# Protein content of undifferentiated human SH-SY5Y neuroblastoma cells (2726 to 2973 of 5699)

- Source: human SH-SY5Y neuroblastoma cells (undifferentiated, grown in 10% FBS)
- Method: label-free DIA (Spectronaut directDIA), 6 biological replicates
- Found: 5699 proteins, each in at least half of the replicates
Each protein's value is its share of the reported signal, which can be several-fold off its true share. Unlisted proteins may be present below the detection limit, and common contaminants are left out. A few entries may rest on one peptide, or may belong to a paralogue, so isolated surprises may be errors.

| Rank | Gene name | Name | Abundance (ppm) | Found in |
| --- | --- | --- | --- | --- |
| 2726 | VPS50 | Syndetin | 38 | 6/6 |
| 2727 | ZDHHC5 | Palmitoyltransferase ZDHHC5 | 38 | 6/6 |
| 2728 | RAMACL/RAMAC | RNA guanine-N7 methyltransferase-activating subunit-like protein | 38 | 6/6 |
| 2729 | TNKS1BP1 | 182 kDa tankyrase-1-binding protein | 38 | 6/6 |
| 2730 | TMEM104 | Transmembrane protein 104 | 38 | 6/6 |
| 2731 | IGSF3 | Immunoglobulin superfamily member 3 | 38 | 6/6 |
| 2732 | GCA | Grancalcin | 38 | 6/6 |
| 2733 | C2CD5 | C2 domain-containing protein 5 | 38 | 6/6 |
| 2734 | MKI67 | Proliferation marker protein Ki-67 | 38 | 6/6 |
| 2735 | USP48 | Ubiquitin carboxyl-terminal hydrolase 48 | 38 | 6/6 |
| 2736 | NME7 | Nucleoside diphosphate kinase homolog 7 | 38 | 6/6 |
| 2737 | STRN4 | Striatin-4 | 38 | 6/6 |
| 2738 | TM9SF2 | Transmembrane 9 superfamily member 2 | 38 | 6/6 |
| 2739 | THSD7A | Thrombospondin type-1 domain-containing protein 7A | 38 | 6/6 |
| 2740 | ZNF148 | Zinc finger protein 148 | 38 | 6/6 |
| 2741 | CNIH4 | Protein cornichon homolog 4 | 38 | 6/6 |
| 2742 | POGLUT2 | Protein O-glucosyltransferase 2 | 38 | 6/6 |
| 2743 | CNPY4 | Protein canopy homolog 4 | 38 | 6/6 |
| 2744 | CEP41 | Centrosomal protein of 41 kDa | 38 | 6/6 |
| 2745 | CCNK | Cyclin-K | 37 | 6/6 |
| 2746 | TIMP2 | Metalloproteinase inhibitor 2 | 37 | 6/6 |
| 2747 | GADD45GIP1 | Large ribosomal subunit protein mL64 | 37 | 6/6 |
| 2748 | ARIH1 | E3 ubiquitin-protein ligase ARIH1 | 37 | 6/6 |
| 2749 | NOL9 | Polynucleotide 5'-hydroxyl-kinase NOL9 | 37 | 6/6 |
| 2750 | GABARAPL2 | Gamma-aminobutyric acid receptor-associated protein-like 2 | 37 | 6/6 |
| 2751 | RCL1 | RNA 3'-terminal phosphate cyclase-like protein | 37 | 6/6 |
| 2752 | SUPT7L | STAGA complex 65 subunit gamma | 37 | 6/6 |
| 2753 | hCG_1984214 | HCG1984214, isoform CRA_a | 37 | 6/6 |
| 2754 | DUSP3 | Dual specificity protein phosphatase 3 | 37 | 6/6 |
| 2755 | COX7A2L | Cytochrome c oxidase subunit 7A2-like, mitochondrial | 37 | 6/6 |
| 2756 | RCOR1 | REST corepressor 1 | 37 | 6/6 |
| 2757 | MRPL48 | Large ribosomal subunit protein mL48 | 37 | 6/6 |
| 2758 | QRICH1 | Transcriptional regulator QRICH1 | 37 | 6/6 |
| 2759 | DOCK1 | Dedicator of cytokinesis protein 1 | 37 | 6/6 |
| 2760 | TRIAP1 | TP53-regulated inhibitor of apoptosis 1 | 37 | 6/6 |
| 2761 | PBRM1 | Protein polybromo-1 | 37 | 6/6 |
| 2762 | TTI1 | TELO2-interacting protein 1 homolog | 37 | 6/6 |
| 2763 | HSPA1L | Heat shock 70 kDa protein 1-like | 37 | 6/6 |
| 2764 | SNRNP27 | U4/U6.U5 small nuclear ribonucleoprotein 27 kDa protein | 37 | 6/6 |
| 2765 | PRKACA | cAMP-dependent protein kinase catalytic subunit alpha | 37 | 6/6 |
| 2766 | DNLZ | DNL-type zinc finger protein | 37 | 6/6 |
| 2767 | DNAJC19 | Mitochondrial import inner membrane translocase subunit TIM14 | 37 | 6/6 |
| 2768 | SAMHD1 | Deoxynucleoside triphosphate triphosphohydrolase SAMHD1 | 37 | 6/6 |
| 2769 | NEU1 | Sialidase-1 | 37 | 6/6 |
| 2770 | SARS2 | Serine--tRNA ligase, mitochondrial | 37 | 6/6 |
| 2771 | PTGR3 | Prostaglandin reductase 3 | 37 | 6/6 |
| 2772 | RP1 | Oxygen-regulated protein 1 | 37 | 6/6 |
| 2773 | STX12 | Syntaxin-12 | 37 | 6/6 |
| 2774 | GPD2 | Glycerol-3-phosphate dehydrogenase, mitochondrial | 37 | 6/6 |
| 2775 | MRPS18B | Small ribosomal subunit protein mS40 | 37 | 6/6 |
| 2776 | FDX1 | Adrenodoxin, mitochondrial | 37 | 6/6 |
| 2777 | TBC1D4 | TBC1 domain family member 4 | 37 | 6/6 |
| 2778 | RER1 | Protein RER1 | 36 | 6/6 |
| 2779 | EXOSC5 | Exosome complex component RRP46 | 36 | 6/6 |
| 2780 | THNSL1 | Threonine synthase-like 1 | 36 | 6/6 |
| 2781 | PRUNE1 | Exopolyphosphatase PRUNE1 | 36 | 6/6 |
| 2782 | ROR1 | Inactive tyrosine-protein kinase transmembrane receptor ROR1 | 36 | 5/6 |
| 2783 | SDE2 | Splicing regulator SDE2 | 36 | 6/6 |
| 2784 | ARHGEF11 | Rho guanine nucleotide exchange factor 11 | 36 | 6/6 |
| 2785 | NT5E | 5'-nucleotidase | 36 | 6/6 |
| 2786 | PGRMC2 | Membrane-associated progesterone receptor component 2 | 36 | 6/6 |
| 2787 | CPSF4 | Cleavage and polyadenylation specificity factor subunit 4 | 36 | 6/6 |
| 2788 | RNF20 | E3 ubiquitin-protein ligase BRE1A | 36 | 6/6 |
| 2789 | CCDC12 | Coiled-coil domain-containing protein 12 | 36 | 6/6 |
| 2790 | NOL10 | Nucleolar protein 10 | 36 | 6/6 |
| 2791 | OARD1 | ADP-ribose glycohydrolase OARD1 | 36 | 6/6 |
| 2792 | TMEM106B | Transmembrane protein 106B | 36 | 6/6 |
| 2793 | OGFR | Opioid growth factor receptor | 36 | 6/6 |
| 2794 | ACAA1 | 3-ketoacyl-CoA thiolase, peroxisomal | 36 | 6/6 |
| 2795 | ATG4B | Cysteine protease ATG4B | 36 | 6/6 |
| 2796 | KLHL22 | Kelch-like protein 22 | 36 | 6/6 |
| 2797 | ABRAXAS2 | BRISC complex subunit Abraxas 2 | 36 | 6/6 |
| 2798 | ERAL1 | GTPase Era, mitochondrial | 36 | 6/6 |
| 2799 | ZNF512 | Zinc finger protein 512 | 36 | 6/6 |
| 2800 | MGA | MAX gene-associated protein | 36 | 6/6 |
| 2801 | ISY1 | Pre-mRNA-splicing factor ISY1 homolog | 36 | 6/6 |
| 2802 | IMP3 | U3 small nucleolar ribonucleoprotein protein IMP3 | 36 | 6/6 |
| 2803 | TIGAR | Fructose-2,6-bisphosphatase TIGAR | 36 | 6/6 |
| 2804 | HMGN1 | Non-histone chromosomal protein HMG-14 | 36 | 6/6 |
| 2805 | LPIN1 | Phosphatidate phosphatase LPIN1 | 36 | 6/6 |
| 2806 | XAB2 | Pre-mRNA-splicing factor SYF1 | 36 | 6/6 |
| 2807 | DCTN6 | Dynactin subunit 6 | 36 | 6/6 |
| 2808 | NKAPL/NKAP | NKAP-like protein | 36 | 6/6 |
| 2809 | PCSK1N | ProSAAS | 36 | 6/6 |
| 2810 | ALK | ALK tyrosine kinase receptor | 36 | 6/6 |
| 2811 | TMEM119 | Transmembrane protein 119 | 36 | 6/6 |
| 2812 | SELENOH | Selenoprotein H | 36 | 6/6 |
| 2813 | RNF167 | E3 ubiquitin-protein ligase RNF167 | 36 | 6/6 |
| 2814 | GATA3 | Trans-acting T-cell-specific transcription factor GATA-3 | 36 | 6/6 |
| 2815 | XRCC4 | DNA repair protein XRCC4 | 36 | 6/6 |
| 2816 | PSMG1 | Proteasome assembly chaperone 1 | 35 | 6/6 |
| 2817 | KBTBD2 | Kelch repeat and BTB domain-containing protein 2 | 35 | 6/6 |
| 2818 | MINDY3 | Ubiquitin carboxyl-terminal hydrolase MINDY-3 | 35 | 6/6 |
| 2819 | SEC61A2 | Protein transport protein Sec61 subunit alpha isoform 2 | 35 | 6/6 |
| 2820 | CXADR | Coxsackievirus and adenovirus receptor | 35 | 6/6 |
| 2821 | VPS8 | Vacuolar protein sorting-associated protein 8 homolog | 35 | 6/6 |
| 2822 | EXD2 | Exonuclease 3'-5' domain-containing protein 2 | 35 | 6/6 |
| 2823 | ARPC1B | Actin-related protein 2/3 complex subunit 1B | 35 | 6/6 |
| 2824 | ARHGAP17 | Rho GTPase-activating protein 17 | 35 | 6/6 |
| 2825 | MFN1 | Mitofusin-1 | 35 | 6/6 |
| 2826 | DST | Dystonin | 35 | 6/6 |
| 2827 | TMEM209 | Transmembrane protein 209 | 35 | 6/6 |
| 2828 | EXOSC10 | Exosome complex component 10 | 35 | 6/6 |
| 2829 | NAPG | Gamma-soluble NSF attachment protein | 35 | 6/6 |
| 2830 | SLC7A1 | High affinity cationic amino acid transporter 1 | 35 | 6/6 |
| 2831 | YEATS4 | YEATS domain-containing protein 4 | 35 | 6/6 |
| 2832 | FKBP5 | Peptidyl-prolyl cis-trans isomerase FKBP5 | 35 | 6/6 |
| 2833 | MBNL1 | Muscleblind-like protein 1 | 35 | 6/6 |
| 2834 | MAP1S | Microtubule-associated protein 1S | 35 | 6/6 |
| 2835 | YIF1A | Protein YIF1A | 35 | 6/6 |
| 2836 | MVK | Mevalonate kinase | 35 | 6/6 |
| 2837 | PRRC2A | Protein PRRC2A | 35 | 6/6 |
| 2838 | HSDL1 | Inactive hydroxysteroid dehydrogenase-like protein 1 | 35 | 6/6 |
| 2839 | EED | Polycomb protein EED | 35 | 6/6 |
| 2840 | AP3D1 | AP-3 complex subunit delta-1 | 35 | 6/6 |
| 2841 | DIDO1 | Death-inducer obliterator 1 | 35 | 6/6 |
| 2842 | DGKH | Diacylglycerol kinase eta | 35 | 6/6 |
| 2843 | MDC1 | Mediator of DNA damage checkpoint protein 1 | 35 | 6/6 |
| 2844 | CRELD2 | Protein disulfide isomerase CRELD2 | 35 | 6/6 |
| 2845 | CHMP1B | Charged multivesicular body protein 1b | 35 | 6/6 |
| 2846 | NSUN4 | 5-cytosine rRNA methyltransferase NSUN4 | 35 | 6/6 |
| 2847 | AKT3 | RAC-gamma serine/threonine-protein kinase | 35 | 6/6 |
| 2848 | SNW1 | SNW domain-containing protein 1 | 35 | 6/6 |
| 2849 | CLP1 | Polyribonucleotide 5'-hydroxyl-kinase Clp1 | 35 | 6/6 |
| 2850 | TMED5 | Transmembrane emp24 domain-containing protein 5 | 35 | 6/6 |
| 2851 | NPY | Pro-neuropeptide Y | 35 | 6/6 |
| 2852 | BRK1 | Protein BRICK1 | 35 | 6/6 |
| 2853 | SCAF8 | SR-related and CTD-associated factor 8 | 35 | 6/6 |
| 2854 | RTN3 | Reticulon-3 | 35 | 6/6 |
| 2855 | TXLNG | Gamma-taxilin | 35 | 6/6 |
| 2856 | SDF2L1 | Stromal cell-derived factor 2-like protein 1 | 35 | 6/6 |
| 2857 | STARD3NL | STARD3 N-terminal-like protein | 34 | 6/6 |
| 2858 | AP3M1 | AP-3 complex subunit mu-1 | 34 | 6/6 |
| 2859 | MVD | Diphosphomevalonate decarboxylase | 34 | 6/6 |
| 2860 | PTS | 6-pyruvoyl tetrahydrobiopterin synthase | 34 | 6/6 |
| 2861 | EXOC1 | Exocyst complex component 1 | 34 | 6/6 |
| 2862 | SCAF4 | SR-related and CTD-associated factor 4 | 34 | 6/6 |
| 2863 | CYB5R3 | NADH-cytochrome b5 reductase 3 | 34 | 6/6 |
| 2864 | CIAO1 | Probable cytosolic iron-sulfur protein assembly protein CIAO1 | 34 | 6/6 |
| 2865 | MPHOSPH10 | U3 small nucleolar ribonucleoprotein protein MPP10 | 34 | 6/6 |
| 2866 | VAT1L | Synaptic vesicle membrane protein VAT-1 homolog-like | 34 | 6/6 |
| 2867 | DNAJC10 | DnaJ homolog subfamily C member 10 | 34 | 6/6 |
| 2868 | DERPC | Decreased expression in renal and prostate cancer protein | 34 | 6/6 |
| 2869 | DBR1 | Lariat debranching enzyme | 34 | 6/6 |
| 2870 | CTDSPL2 | CTD small phosphatase-like protein 2 | 34 | 6/6 |
| 2871 | LYRM2 | LYR motif-containing protein 2 | 34 | 6/6 |
| 2872 | RDH13 | Retinol dehydrogenase 13 | 34 | 6/6 |
| 2873 | NOP16 | Nucleolar protein 16 | 34 | 6/6 |
| 2874 | SCYL2 | SCY1-like protein 2 | 34 | 6/6 |
| 2875 | ARRB2 | Beta-arrestin-2 | 34 | 6/6 |
| 2876 | PI4K2A | Phosphatidylinositol 4-kinase type 2-alpha | 34 | 6/6 |
| 2877 | CHML | Rab proteins geranylgeranyltransferase component A 2 | 34 | 6/6 |
| 2878 | KIAA1143 | Uncharacterized protein KIAA1143 | 34 | 6/6 |
| 2879 | DVL2 | Segment polarity protein dishevelled homolog DVL-2 | 34 | 6/6 |
| 2880 | ABI1 | Abl interactor 1 | 34 | 6/6 |
| 2881 | AIDA | Axin interactor, dorsalization-associated protein | 34 | 6/6 |
| 2882 | DMTN | Dematin | 34 | 6/6 |
| 2883 | ASF1A | Histone chaperone ASF1A | 34 | 6/6 |
| 2884 | NTMT1 | N-terminal Xaa-Pro-Lys N-methyltransferase 1 | 34 | 6/6 |
| 2885 | AP3S2 | AP-3 complex subunit sigma-2 | 34 | 6/6 |
| 2886 | STX10 | Syntaxin-10 | 34 | 6/6 |
| 2887 | PVR | Poliovirus receptor | 34 | 6/6 |
| 2888 | MRPS25 | Small ribosomal subunit protein mS25 | 34 | 6/6 |
| 2889 | HNRNPLL | Heterogeneous nuclear ribonucleoprotein L-like | 34 | 6/6 |
| 2890 | MPRIP | Myosin phosphatase Rho-interacting protein | 34 | 6/6 |
| 2891 | SUPT4H1 | Transcription elongation factor SPT4 | 34 | 6/6 |
| 2892 | PDHX | Pyruvate dehydrogenase protein X component, mitochondrial | 34 | 6/6 |
| 2893 | NCDN | Neurochondrin | 34 | 6/6 |
| 2894 | PDCD11 | Protein RRP5 homolog | 34 | 6/6 |
| 2895 | PNPO | Pyridoxine-5'-phosphate oxidase | 34 | 6/6 |
| 2896 | NSDHL | Sterol-4-alpha-carboxylate 3-dehydrogenase, decarboxylating | 34 | 6/6 |
| 2897 | AGO2 | Protein argonaute-2 | 34 | 6/6 |
| 2898 | SRR | Serine racemase | 34 | 6/6 |
| 2899 | RAB2B | Ras-related protein Rab-2B | 34 | 6/6 |
| 2900 | TRRAP | Transformation/transcription domain-associated protein | 34 | 6/6 |
| 2901 | PCCA | Propionyl-CoA carboxylase alpha chain, mitochondrial | 34 | 6/6 |
| 2902 | BCAP31 | B-cell receptor-associated protein 31 | 34 | 6/6 |
| 2903 | VPS33A | Vacuolar protein sorting-associated protein 33A | 34 | 6/6 |
| 2904 | COG4 | Conserved oligomeric Golgi complex subunit 4 | 34 | 6/6 |
| 2905 | SUGP1 | SURP and G-patch domain-containing protein 1 | 34 | 6/6 |
| 2906 | ORC2 | Origin recognition complex subunit 2 | 33 | 6/6 |
| 2907 | COQ9 | Ubiquinone biosynthesis protein COQ9, mitochondrial | 33 | 6/6 |
| 2908 | PXDN | Peroxidasin homolog | 33 | 6/6 |
| 2909 | SH3GLB2 | Endophilin-B2 | 33 | 6/6 |
| 2910 | ELOF1 | Transcription elongation factor 1 homolog | 33 | 6/6 |
| 2911 | PARP2 | Poly [ADP-ribose] polymerase 2 | 33 | 6/6 |
| 2912 | GMDS | GDP-mannose 4,6 dehydratase | 33 | 6/6 |
| 2913 | CYRIB | CYFIP-related Rac1 interactor B | 33 | 6/6 |
| 2914 | KIF15 | Kinesin-like protein KIF15 | 33 | 6/6 |
| 2915 | TRIM4 | E3 ubiquitin-protein ligase TRIM4 | 33 | 6/6 |
| 2916 | CKAP4 | Cytoskeleton-associated protein 4 | 33 | 6/6 |
| 2917 | UQCC6 | Ubiquinol-cytochrome c reductase complex assembly factor 6 | 33 | 6/6 |
| 2918 | VPS72 | Vacuolar protein sorting-associated protein 72 homolog | 33 | 6/6 |
| 2919 | RAP2A | Ras-related protein Rap-2a | 33 | 6/6 |
| 2920 | TRMT61A | tRNA (adenine(58)-N(1))-methyltransferase catalytic subunit TRMT61A | 33 | 6/6 |
| 2921 | NECAP2 | Adaptin ear-binding coat-associated protein 2 | 33 | 6/6 |
| 2922 | KNOP1 | Lysine-rich nucleolar protein 1 | 33 | 6/6 |
| 2923 | PHF23 | PHD finger protein 23 | 33 | 6/6 |
| 2924 | MXRA7 | Matrix-remodeling-associated protein 7 | 33 | 6/6 |
| 2925 | LARP4 | La-related protein 4 | 33 | 6/6 |
| 2926 | KEAP1 | Kelch-like ECH-associated protein 1 | 33 | 6/6 |
| 2927 | SPTLC1 | Serine palmitoyltransferase 1 | 33 | 6/6 |
| 2928 | INTS10 | Integrator complex subunit 10 | 33 | 6/6 |
| 2929 | RWDD4 | RWD domain-containing protein 4 | 33 | 6/6 |
| 2930 | HIP1R | Huntingtin-interacting protein 1-related protein | 33 | 6/6 |
| 2931 | RHOT2 | Mitochondrial Rho GTPase 2 | 33 | 6/6 |
| 2932 | RRAGB/RRAGA | Ras-related GTP-binding protein B | 33 | 6/6 |
| 2933 | EIF1 | Eukaryotic translation initiation factor 1 | 33 | 6/6 |
| 2934 | PAK1 | Serine/threonine-protein kinase PAK 1 | 33 | 6/6 |
| 2935 | SNAPIN | SNARE-associated protein Snapin | 33 | 6/6 |
| 2936 | GNPNAT1 | Glucosamine 6-phosphate N-acetyltransferase | 33 | 6/6 |
| 2937 | CDC42EP4 | Cdc42 effector protein 4 | 33 | 6/6 |
| 2938 | YRDC | Threonylcarbamoyl-AMP synthase | 33 | 6/6 |
| 2939 | GNG12 | Guanine nucleotide-binding protein G(I)/G(S)/G(O) subunit gamma-12 | 33 | 6/6 |
| 2940 | CHCHD4 | Mitochondrial intermembrane space import and assembly protein 40 | 33 | 6/6 |
| 2941 | TRMT1L | tRNA (guanine(27)-N(2))-dimethyltransferase | 33 | 6/6 |
| 2942 | CFAP20 | Cilia- and flagella-associated protein 20 | 33 | 6/6 |
| 2943 | RPL37 | Large ribosomal subunit protein eL37 | 33 | 6/6 |
| 2944 | GABPA | GA-binding protein alpha chain | 33 | 6/6 |
| 2945 | FAF2 | FAS-associated factor 2 | 33 | 6/6 |
| 2946 | PARN | Poly(A)-specific ribonuclease PARN | 33 | 6/6 |
| 2947 | NDC80 | Kinetochore protein NDC80 homolog | 33 | 6/6 |
| 2948 | RBMXL1 | RNA binding motif protein, X-linked-like-1 | 33 | 6/6 |
| 2949 | PRRC1 | Protein PRRC1 | 33 | 6/6 |
| 2950 | PCBP3 | Poly(rC)-binding protein 3 | 33 | 6/6 |
| 2951 | TCF3 | Transcription factor E2-alpha | 33 | 6/6 |
| 2952 | MEN1 | Menin | 33 | 6/6 |
| 2953 | PLXNA2 | Plexin-A2 | 32 | 6/6 |
| 2954 | QRSL1 | Glutamyl-tRNA(Gln) amidotransferase subunit A, mitochondrial | 32 | 6/6 |
| 2955 | AAR2 | Protein AAR2 homolog | 32 | 6/6 |
| 2956 | ATPAF1 | ATP synthase mitochondrial F1 complex assembly factor 1 | 32 | 6/6 |
| 2957 | POLR1A | DNA-directed RNA polymerase I subunit RPA1 | 32 | 6/6 |
| 2958 | MRPL3 | Large ribosomal subunit protein uL3m | 32 | 6/6 |
| 2959 | SPARC | SPARC | 32 | 6/6 |
| 2960 | ABCF1 | ATP-binding cassette sub-family F member 1 | 32 | 6/6 |
| 2961 | CCDC50 | Coiled-coil domain-containing protein 50 | 32 | 6/6 |
| 2962 | PDXK | Pyridoxal kinase | 32 | 6/6 |
| 2963 | PSMD10 | 26S proteasome non-ATPase regulatory subunit 10 | 32 | 6/6 |
| 2964 | PTGR2 | Prostaglandin reductase 2 | 32 | 6/6 |
| 2965 | LMAN1 | Protein ERGIC-53 | 32 | 6/6 |
| 2966 | ELN | Elastin | 32 | 6/6 |
| 2967 | ATXN2 | Ataxin-2 | 32 | 6/6 |
| 2968 | PPHLN1 | Periphilin-1 | 32 | 6/6 |
| 2969 | STT3A | Dolichyl-diphosphooligosaccharide--protein glycosyltransferase subunit STT3A | 32 | 6/6 |
| 2970 | HTT | Huntingtin | 32 | 6/6 |
| 2971 | SRPK1 | SRSF protein kinase 1 | 32 | 6/6 |
| 2972 | PEX5 | Peroxisomal targeting signal 1 receptor | 32 | 6/6 |
| 2973 | CAB39 | Calcium-binding protein 39 | 32 | 6/6 |